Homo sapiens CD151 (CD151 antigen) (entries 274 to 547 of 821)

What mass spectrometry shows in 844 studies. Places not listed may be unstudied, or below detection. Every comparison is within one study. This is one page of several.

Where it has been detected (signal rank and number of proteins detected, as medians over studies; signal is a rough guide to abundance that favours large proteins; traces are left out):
NCI-H292 cells  rank 1300 of 2000 (1 study)
SK-N-SH cells (Homo sapiens with Japanese encephalitis virus)  rank 1600 of 3200 (1 study)
fibroblastic foci  rank 1500 of 2700 (1 study)
white matter  rank 1700 of 3600 (1 study)
soleus muscle  rank 2100 of 5800 (1 study)
pancreatic islets  rank 1900 of 4700 (3 studies, 1900 to 4600)
HEK293A cells  rank 1900 of 4400 (1 study)
LGG275 astrocytoma cells  rank 2100 of 5300 (1 study)
SNU-423 cells  rank 2300 of 6600 (1 study)
MDA-MB-468 cells  rank 2700 of 8800 (2 studies, 1400 to 4000)
ascending colon  rank 1400 of 2300 (1 study)
nasal epithelium ALI culture (Homo sapiens with Severe acute respiratory syndrome coronavirus 2)  rank 1900 of 4300 (1 study)
brainstem  rank 1800 of 4000 (1 study)
lymphoma cell lines  rank 2700 of 9100 (1 study)
hepatocyte spheroids  rank 1700 of 3400 (2 studies, 1500 to 1800)
PL45 cells  rank 1400 of 2500 (1 study)
CD8+ T cells  rank 1600 of 2900 (1 study)
kidney cortex  rank 2000 of 4600 (2 studies, 1700 to 2200)
A549 cells (Homo sapiens with Human adenovirus C serotype 5)  rank 2200 of 5600 (1 study)
DKFZ-BT66 cells  rank 2200 of 5700 (1 study)
HBEC3-KT cells  rank 2000 of 4600 (1 study)
293T cells  rank 2600 of 7600 (1 study)
differentiated neurons  rank 1700 of 3200 (1 study)
olfactory mucosa  rank 1700 of 3300 (1 study)
SK-N-SH cells (Homo sapiens with West Nile virus)  rank 1700 of 3200 (1 study)
CaOV3 cells  rank 2100 of 5000 (1 study)
brown adipocytes  rank 1600 of 3100 (1 study)
pancreatic stroma  rank 1300 of 2000 (1 study)
Huh7 cells (Homo sapiens with Severe acute respiratory syndrome coronavirus 2)  rank 2300 of 5900 (2 studies, 1800 to 2800)
RERF-LC-KJ cells  rank 1700 of 3300 (1 study)
DAOY cells  rank 2300 of 5900 (2 studies, 1400 to 3200)
coronary artery endothelial cells  rank 2100 of 4700 (3 studies, 720 to 2500)
skull bone marrow  rank 2000 of 4300 (1 study)
neural stem cells  rank 2800 of 8400 (2 studies, 2400 to 3100)
pancreatic duct-like organoids  rank 2200 of 5200 (2 studies, 1800 to 2500)
Hs 766T cells  rank 1600 of 2700 (1 study)
iPSC-derived myoblasts  rank 2300 of 5700 (1 study)
metastatic pancreatic ductal adenocarcinoma tumor  rank 2500 of 7000 (1 study)
iPSC-derived cardiomyocytes  rank 2300 of 6000 (5 studies, 1400 to 3100)
HPAC cells  rank 2400 of 6100 (1 study)
midbrain organoids  rank 2400 of 6300 (1 study)
cardiac organoids  rank 2200 of 5200 (2 studies, 1700 to 2800)
C-28/I2 cells  rank 1900 of 3800 (1 study)
left ventricle  rank 2200 of 5000 (5 studies, 880 to 2300)
jejunal enteroids  rank 2500 of 6700 (1 study)
ES-2 cells  rank 2100 of 4800 (1 study)
HD-MB03 cells  rank 2000 of 4300 (2 studies, 2000 to 2100)
hematopoietic stem cells  rank 1800 of 3500 (1 study)
A673 cells  rank 2400 of 5900 (2 studies, 2300 to 2500)
HFFF-TERT fibroblasts (Homo sapiens with human cytomegalovirus)  rank 2700 of 7300 (1 study)
KM12SM cells  rank 2600 of 6700 (1 study)
prostate  rank 1600 of 2500 (1 study)
low-grade serous ovarian cancer cells  rank 1800 of 3400 (1 study)
N/TERT keratinocytes  rank 2200 of 4700 (1 study)
craniopharyngioma  rank 1900 of 3600 (1 study)
iPSC-derived dopaminergic neurons  rank 3000 of 8800 (1 study)
HFFF-TERT fibroblasts  rank 2600 of 6900 (2 studies)
right atrium  rank 2300 of 5200 (2 studies, 2200 to 2300)
dental pulp stem cells  rank 2100 of 4400 (1 study)
1321N1 cells  rank 3300 of 11000 (1 study)
liver  rank 2200 of 4900 (7 studies, 1700 to 3200)
RKO cells  rank 2700 of 7100 (4 studies, 2200 to 3200)
293T cells (Homo sapiens with Severe acute respiratory syndrome coronavirus 2)  rank 2800 of 7600 (1 study)
ECRF24 cells  rank 1800 of 3300 (1 study)
Caco-2 cells (Homo sapiens with Severe acute respiratory syndrome coronavirus 2)  rank 2500 of 5900 (2 studies, 2000 to 2900)
iPSC-derived macrophages  rank 2600 of 6400 (2 studies, 1800 to 3400)
keratinocytes  rank 2100 of 4200 (5 studies, 950 to 2800)
OE33 cells  rank 2400 of 5500 (1 study)
bronchial epithelial cells  rank 2200 of 4600 (2 studies, 2000 to 2500)
SiHa cells (Homo sapiens with Human papillomavirus type 16)  rank 2100 of 3900 (1 study)
OVCAR-8 cells  rank 2600 of 6000 (1 study)
AML cells  rank 2600 of 6300 (2 studies, 2600 to 2700)
Tig120 fibroblasts  rank 2000 of 3500 (1 study)
NB4 cells  rank 2600 of 6000 (1 study)
OVSAHO cells  rank 2400 of 5000 (1 study)
HaCaT cells (Homo sapiens with Human alphaherpesvirus 1)  rank 2500 of 5800 (1 study)
A375 cells  rank 2600 of 6000 (8 studies, middle half 1900 to 3200)
hESC-derived organoids  rank 2800 of 7200 (1 study)
anus  rank 1700 of 2600 (1 study)
BE(2)-C cells  rank 2900 of 7400 (1 study)
SH-SY5Y cells  rank 2900 of 7500 (9 studies, middle half 2400 to 3800)
stem cell-derived cardiomyocyte aggregates  rank 2100 of 4000 (1 study)
ME-1 cells  rank 2600 of 5800 (1 study)
neural progenitor cells  rank 2900 of 7500 (2 studies, 2300 to 3600)
PLB-985 cells  rank 2600 of 5900 (1 study)
adrenal gland  rank 2000 of 3600 (1 study)
TT cells  rank 3100 of 8100 (1 study)
A2780 cells  rank 3000 of 7600 (2 studies, 2200 to 3800)
iPSC-derived neurons  rank 2800 of 6900 (5 studies, 2200 to 4000)
umbilical vein endothelial cells  rank 2600 of 5600 (4 studies, 610 to 3200)
UT-7 cells  rank 2600 of 5900 (1 study)
OPM-2 cells  rank 3100 of 8100 (1 study)
bronchial epithelial cells (Homo sapiens with Severe acute respiratory syndrome coronavirus 2)  rank 2500 of 5400 (1 study)
SCC13 cells  rank 2300 of 4400 (1 study)
HFF-1 cells  rank 2400 of 4700 (4 studies, 880 to 2900)
endothelial cells  rank 2300 of 4300 (1 study)
NIH:OVCAR-3 cells  rank 2500 of 4900 (1 study)
intestinal epithelial cell monolayers  rank 2600 of 5500 (1 study)
SK-N-SH cells (Homo sapiens with Severe acute respiratory syndrome coronavirus 2)  rank 2400 of 4600 (1 study)
HFFF2 cells (Homo sapiens with Human betaherpesvirus 5)  rank 2900 of 6800 (1 study)
KG-1 cells  rank 2700 of 6000 (1 study)
C3A cells  rank 2100 of 3400 (1 study)
AsPC-1 cells  rank 2900 of 6700 (1 study)
Caki-2 cells  rank 2000 of 3300 (1 study)
ACHN cells  rank 2100 of 3400 (1 study)
SK-BR-3 cells  rank 2400 of 4500 (2 studies, 2100 to 2700)
U-937 cells  rank 2700 of 5800 (3 studies, 1500 to 3300)
bladder cancer cell lines  rank 2500 of 4900 (1 study)
HCCLM3 cells  rank 2800 of 5800 (1 study)
A549-ACE2 cells  rank 2700 of 5700 (3 studies, 960 to 3200)
A-498 cells  rank 2600 of 5300 (2 studies, 2100 to 3200)
THP-1 cells  rank 2800 of 6100 (6 studies, 2400 to 3800)
paraganglioma  rank 2100 of 3500 (1 study)
iPSC-derived cardiac cells  rank 3000 of 6800 (1 study)
HMC3 cells  rank 3300 of 8100 (2 studies, 970 to 5600)
Hep3B2.1-7 cells  rank 3000 of 6600 (1 study)
A549-hACE2 cells  rank 3000 of 6700 (1 study)
liver metastasis  rank 3100 of 7000 (1 study)
A549-ACE2 cells (Homo sapiens with Severe acute respiratory syndrome coronavirus 2)  rank 2800 of 5700 (3 studies, 1000 to 3300)
IGROV1 cells  rank 2600 of 5200 (1 study)
HK-2 cells (Homo sapiens with Severe acute respiratory syndrome coronavirus 2)  rank 2400 of 4300 (1 study)
fibroblasts (Homo sapiens with Murine respirovirus)  rank 3200 of 7300 (1 study)
HFF-1 cells (Homo sapiens with Monkeypox virus)  rank 2000 of 3000 (1 study)
MOLM-13 cells  rank 3200 of 7600 (2 studies, 2800 to 3700)
LS1034 cells  rank 3300 of 7900 (1 study)
HEK293 Flp-In cells  rank 3400 of 8400 (1 study)
H460 cells  rank 3000 of 6500 (1 study)
esophagus  rank 2300 of 3800 (2 studies, 1100 to 3500)
HEK293T cells  rank 2900 of 5800 (13 studies, middle half 2200 to 3700)
RH36 cells  rank 2500 of 4300 (1 study)
bronchial epithelial cells (Homo sapiens with Severe acute respiratory syndrome-related coronavirus)  rank 2800 of 5400 (1 study)
A549-hACE2 cells (Homo sapiens with Severe acute respiratory syndrome coronavirus 2)  rank 3100 of 6700 (1 study)
hepatocytes  rank 2600 of 4600 (2 studies, 2500 to 2700)
cultured adipocytes  rank 2900 of 6000 (1 study)
thyroid gland  rank 2400 of 4000 (1 study)
MM1 cells  rank 3000 of 6400 (2 studies, 2900 to 3200)
KYSE-270 cells  rank 3500 of 8300 (1 study)
MCF-7 cells  rank 3200 of 6900 (15 studies, middle half 2000 to 4200)
ovarian tumor  rank 3300 of 7300 (3 studies, 890 to 3800)
BT40 cells  rank 2600 of 4600 (1 study)
fibroblasts (Homo sapiens with Human betaherpesvirus 5)  rank 3200 of 6900 (1 study)
pancreatic cancer cells  rank 3300 of 7000 (2 studies, 3000 to 3500)
VL-17A cells  rank 3000 of 6100 (1 study)
cervical squamous cell carcinoma cells  rank 3100 of 6300 (1 study)
RS4;11 cells  rank 3000 of 5800 (1 study)
HepG2 cells  rank 3200 of 6700 (17 studies, middle half 1900 to 3400)
K562 cells  rank 3400 of 7000 (12 studies, middle half 2100 to 4200)
ovarian clear cell carcinoma cells  rank 3100 of 6100 (1 study)
liver spheroids  rank 3100 of 5900 (1 study)
LNCaP cells  rank 3300 of 6600 (3 studies, 2600 to 3500)
induced pluripotent stem cells  rank 3600 of 8000 (9 studies, middle half 2000 to 4400)
Kasumi-1 cells  rank 2900 of 5200 (2 studies, 2000 to 3900)
heart left ventricle  rank 3400 of 6800 (2 studies, 3200 to 3600)
jejunal mucosa  rank 3300 of 6400 (1 study)
KG-1a cells  rank 3200 of 6000 (1 study)
articular chondrocytes  rank 3500 of 7200 (1 study)
NB1 cells  rank 3800 of 8300 (2 studies, 3500 to 4000)
HUVEC-CS cells  rank 3200 of 5900 (1 study)
SKM-1 cells  rank 3200 of 6000 (1 study)
OCI-AML3 cells  rank 2800 of 4500 (2 studies, 1600 to 4000)
pancreatic neuroendocrine neoplasm  rank 3500 of 7000 (1 study)
Caco-2 cells  rank 3200 of 6000 (4 studies, 2100 to 4300)
MV4-11 cells  rank 3400 of 6700 (4 studies, 1500 to 4200)
HEL92.1.7 cells  rank 3200 of 5800 (1 study)
Mono-Mac-6 cells  rank 3200 of 6000 (1 study)
cancer cell lines  rank 3400 of 6600 (1 study)
HFF-1 cells (Homo sapiens with Human betaherpesvirus 5)  rank 3000 of 5100 (1 study)
iPSC-derived neural cells  rank 3800 of 8300 (1 study)
T47D cells  rank 3400 of 6400 (2 studies, 3400 to 3500)
SW1463 cells  rank 4000 of 8600 (1 study)
MM6 cells  rank 3400 of 5900 (1 study)
WM239A cells  rank 3700 of 7200 (1 study)
A549 cells (Homo sapiens with Influenza B virus)  rank 3200 of 5300 (1 study)
sperm  rank 3600 of 6800 (2 studies, 2500 to 4800)
LM3 cells  rank 3200 of 5300 (1 study)
HAP1 cells  rank 3700 of 7100 (8 studies, middle half 2200 to 4000)
U1 cells (Homo sapiens with Human immunodeficiency virus 1)  rank 3500 of 6400 (1 study)
choroid plexus organoids  rank 3500 of 6300 (1 study)
pleura  rank 3300 of 5500 (1 study)
giant cell tumor of bone cells  rank 3800 of 7000 (1 study)
Ewing sarcoma xenograft tumors (Homo sapiens with Mus musculus)  rank 3400 of 5600 (1 study)
GSC456 glioblastoma stem cells  rank 3800 of 7000 (1 study)
COR-L24 cells  rank 4200 of 8500 (1 study)
exocrine pancreas  rank 3500 of 5800 (2 studies, 3300 to 3600)
high-grade glioma  rank 3100 of 4600 (1 study)
pelvis  rank 3400 of 5400 (1 study)
PNT1A cells  rank 3400 of 5300 (1 study)
organotypic epidermis  rank 3800 of 6700 (1 study)
HFFF-TERT fibroblasts (Homo sapiens with Human betaherpesvirus 5)  rank 3900 of 7000 (2 studies, 3500 to 4300)
SIG-M5 cells  rank 3600 of 5800 (1 study)
colon organoids  rank 3300 of 4800 (2 studies, 1500 to 5100)
Jurkat cells  rank 4300 of 8300 (2 studies, 4300 to 4400)
NCI-H1568 cells  rank 4100 of 7200 (1 study)
PL-21 cells  rank 3700 of 5700 (1 study)
retinal pigment epithelium  rank 4100 of 7100 (1 study)
embryonic stem cells  rank 4600 of 9000 (3 studies, 3500 to 4900)
cerebral cortex  rank 3700 of 5600 (3 studies, 2500 to 3900)
GP2d cells  rank 4100 of 6700 (1 study)
SNU-C5 cells  rank 4400 of 8000 (1 study)
fibroblasts (Homo sapiens with human cytomegalovirus)  rank 4100 of 6600 (1 study)
SNU-C5 cells (Homo sapiens with Escherichia coli)  rank 4800 of 9100 (1 study)
bone marrow plasma cells  rank 3900 of 5900 (1 study)
microglia  rank 4300 of 7200 (1 study)
OCI-AML5 cells  rank 3900 of 5900 (1 study)
peripheral blood leukemia cells  rank 3900 of 5800 (1 study)
urothelial cells  rank 4500 of 7500 (1 study)
Huh7 cells (Homo sapiens with MERS coronavirus)  rank 4300 of 6900 (1 study)
leukemic stem/progenitor cells  rank 4600 of 7800 (1 study)
MCF7 and T47D cells  rank 4500 of 7400 (1 study)
urothelial cells (Homo sapiens with BK polyomavirus)  rank 4600 of 7500 (1 study)
Flp-In T-REx 293 cells  rank 4900 of 8300 (1 study)
Flp-In 293 cells  rank 4700 of 7700 (1 study)
bone marrow mesenchymal stem cells  rank 4600 of 7100 (1 study)
mobilized peripheral blood CD34+ cells  rank 5000 of 8300 (1 study)
MEG-01 cells  rank 4700 of 7300 (2 studies, 4400 to 5000)
embryoid bodies  rank 4700 of 7200 (1 study)
Huh7 cells (Homo sapiens with SARS coronavirus)  rank 4500 of 6500 (1 study)
LP-1 cells  rank 5000 of 8100 (1 study)
LM2 cells  rank 4900 of 7400 (1 study)
iPSC-derived neuronal cells  rank 5300 of 7600 (1 study)
prefrontal cortex  rank 5700 of 8500 (1 study)
lentoid bodies  rank 5800 of 8700 (1 study)

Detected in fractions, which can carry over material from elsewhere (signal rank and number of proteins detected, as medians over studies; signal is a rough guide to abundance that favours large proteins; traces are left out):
ARPE-19 cells, late endosomes  rank 7 of 2400 (1 study)
ARPE-19 cells, early endosomes  rank 10 of 2600 (1 study)
ARPE-19 cells, extracellular vesicles  rank 13 of 1700 (1 study)
glioma cells, extracellular vesicles  rank 15 of 980 (1 study)
AGS cells, extracellular vesicles (Homo sapiens with Helicobacter pylori)  rank 30 of 1600 (1 study)
IMR-90 cells, soluble fraction  rank 66 of 7100 (1 study)
AGS cells, extracellular vesicles  rank 36 of 1400 (1 study)
MIA PaCa-2 cells, cell surface  rank 43 of 1300 (1 study)
vascular smooth muscle cells, extracellular vesicles  rank 74 of 3900 (1 study)
lung, extracellular vesicles  rank 51 of 1800 (1 study)
brain microvascular endothelial cells, extracellular vesicles  rank 59 of 1500 (1 study)
PANC-1 cells, extracellular vesicles  rank 84 of 2500 (1 study)
MDA-MB-231 cells, cell surface  rank 24 of 170 (1 study)
LAPC-4 cells, extracellular vesicles  rank 140 of 5600 (1 study)
A549 cells, early endosomes (Homo sapiens with Influenza A virus)  rank 170 of 7400 (1 study)
brain microvascular endothelial cells, extracellular vesicles (Homo sapiens with Escherichia coli)  rank 77 of 1200 (1 study)
MDA-MB-231 cells, extracellular vesicles  rank 90 of 1500 (6 studies, 12 to 240)
glioblastoma cells, mitochondria-associated membranes  rank 220 of 7500 (1 study)
PC-3 cells, extracellular vesicles  rank 84 of 1000 (3 studies, 76 to 860)
A549 cells, late endosomes (Homo sapiens with Influenza A virus)  rank 240 of 7200 (1 study)
MCF10A cells, extracellular vesicles  rank 110 of 1500 (2 studies, 75 to 150)
pancreatic stellate cells, cell surface  rank 120 of 1800 (1 study)
HT-29 cells, extracellular vesicles  rank 140 of 2300 (1 study)
T128 cells, cell surface  rank 150 of 2800 (1 study)
H1299 cells, extracellular vesicles  rank 74 of 640 (1 study)
HCT116 cells, extracellular vesicles  rank 110 of 1200 (2 studies, 66 to 150)
umbilical vein endothelial cells, mitochondria  rank 190 of 2900 (1 study)
glomerulus, cellular fraction  rank 180 of 2300 (1 study)
fibroblasts, mitochondria-enriched membranes  rank 220 of 3100 (1 study)
PANC-1 cells, cell surface  rank 160 of 1400 (1 study)
iPSC-derived astrocytes, extracellular vesicles  rank 250 of 3600 (1 study)
iPSC-derived astrocytes, extracellular vesicles (Homo sapiens with JC polyomavirus)  rank 270 of 3600 (1 study)
SK-N-AS cells, plasma membrane  rank 300 of 4400 (1 study)
MDA-MB-231 cells, membranes  rank 310 of 4300 (1 study)
SK-MEL-147 cells, extracellular vesicles  rank 110 of 500 (1 study)
HUVEC, extracellular matrix deposit  rank 210 of 1700 (1 study)
786-O cells, extracellular vesicles  rank 140 of 690 (1 study)
kidney organoids, cell surface  rank 100 of 350 (1 study)
blood plasma, extracellular vesicles  rank 250 of 2100 (2 studies, 95 to 410)
fibroblasts, virions (human cytomegalovirus with Homo sapiens)  rank 120 of 400 (1 study)
stromal vascular fraction, extracellular vesicles  rank 120 of 390 (1 study)
REH cells, cell surface  rank 280 of 2300 (1 study)
HFFF-TERT fibroblasts, cell surface  rank 260 of 1900 (2 studies, 250 to 260)
C91/PL cells, virions (Homo sapiens with Human T-lymphotropic virus 1)  rank 280 of 2100 (1 study)
B-ALL cell lines, cell surface  rank 170 of 750 (1 study)
IMR-90 cells, insoluble fraction  rank 530 of 7300 (1 study)
ASC52telo cells, extracellular vesicles  rank 400 of 3700 (1 study)
placental mesenchymal stromal cells, extracellular vesicles  rank 190 of 880 (1 study)
SH-SY5Y cells, plasma membrane  rank 450 of 4600 (1 study)
SEM cells, cell surface  rank 320 of 2400 (1 study)
U2OS cells, mitochondrial membranes  rank 400 of 3600 (1 study)
engineered vascular tissue, soluble extract  rank 600 of 8100 (1 study)